Polar fecal metabolites in children at 24 months versus birth, Dhaka cohort

Stool from two-year-old children is compared with stool from the first days of life in a community birth cohort in peri-urban Dhaka, Bangladesh. By two years children eat a family diet and carry a more adult-like gut microbiota, whereas newborn stool is mostly meconium. Metabolites were measured by HILIC LC-MS in negative ion mode.

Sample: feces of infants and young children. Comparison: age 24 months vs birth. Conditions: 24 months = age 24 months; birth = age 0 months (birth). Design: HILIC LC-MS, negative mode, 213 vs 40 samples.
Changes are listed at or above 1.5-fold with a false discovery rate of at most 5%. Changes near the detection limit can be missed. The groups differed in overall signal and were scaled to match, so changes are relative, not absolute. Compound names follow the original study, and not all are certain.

Of 87 compounds tested, 26 were higher and 17 lower in “24 months” than in “birth”.

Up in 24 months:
3-(3-Hydroxyphenyl)propionic acid: 100-fold, 208/209 agree
Gentisic acid: 32-fold, 203/213 agree
Hypoxanthine: 22-fold, 212/213 agree
Butyric acid: 14-fold, 209/213 agree
CMPF: 11-fold, 188/200 agree
Indole-3-propionic acid: 8.4-fold, 188/211 agree
Valeric acid or Methylbutyric acid or Isovaleric acid: 6.7-fold, 194/213 agree
Uracil: 5.9-fold, 212/213 agree
Chenodeoxycholic acid or Deoxycholic acid: 5.5-fold, 207/213 agree
Xanthine: 4.7-fold, 211/213 agree
3-Methyladipic acid or Pimelic acid: 4.3-fold, 184/213 agree
Nicotinic acid: 4.2-fold, 208/213 agree
Propionic acid: 3.9-fold, 207/213 agree
Adenine: 3.8-fold, 162/213 agree
Pantothenic acid: 3.7-fold, 206/213 agree
4-Pyridoxic acid: 3.7-fold, 209/213 agree
Oxalic acid: 3-fold, 176/213 agree
Quinic acid: 2.7-fold, 191/213 agree
4-Hydroxymandelic acid or Homogentisic acid: 2.6-fold, 203/212 agree
Cytidine: 2.4-fold, 170/210 agree
Guanosine: 2.2-fold, 180/211 agree
Orotic acid: 2.2-fold, 162/213 agree
2-Aminobutyric acid: 2.1-fold, 158/213 agree
Xanthurenic acid: 2.1-fold, 184/211 agree
Thymine: 1.7-fold, 163/213 agree
Glyceric acid: 1.6-fold, 178/213 agree

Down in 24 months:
Taurocholic acid: 69-fold, 212/212 agree
Uric acid: 56-fold, 212/213 agree
Succinyladenosine: 55-fold, 80/80 agree
Tartaric acid: 40-fold, 182/192 agree
Glucuronic acid: 26-fold, 208/208 agree
Taurodeoxycholic acid or Taurochenodeoxycholic acid: 24-fold, 204/211 agree
Sorbitol: 23-fold, 209/213 agree
Glycocholic acid: 18-fold, 201/213 agree
Aconitic acid: 13-fold, 209/213 agree
Quinolinic acid: 12-fold, 213/213 agree
Citric acid or Isocitric acid: 11-fold, 210/213 agree
Pyruvic acid: 8.3-fold, 213/213 agree
1-Methyluric acid: 7.8-fold, 205/210 agree
N-Acetylcarnosine: 6.9-fold, 94/99 agree
Salicyluric acid: 6.8-fold, 71/85 agree
Adonitol or Arabitol: 6.1-fold, 198/213 agree
Indolelactic acid: 4.9-fold, 174/210 agree

Microbial fermentation products rise strongly by two years, including 3-(3-hydroxyphenyl)propionic acid from dietary polyphenols, butyric acid and indole-3-propionic acid. CMPF, a furan fatty acid metabolite linked to fish intake, is also higher. Taurocholic acid, uric acid and succinyladenosine are much lower than in newborn stool.